## Hordeum vulgare A0A287FAE8 (Nascent polypeptide-associated complex subunit beta)

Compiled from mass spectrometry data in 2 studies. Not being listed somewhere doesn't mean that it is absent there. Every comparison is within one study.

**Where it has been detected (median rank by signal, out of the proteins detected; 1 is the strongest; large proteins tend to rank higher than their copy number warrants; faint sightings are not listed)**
* shoot | no. 840 of 1800 (1 study)
* root | no. 960 of 1900 (1 study)
* root tip | no. 1700 of 3900 (1 study)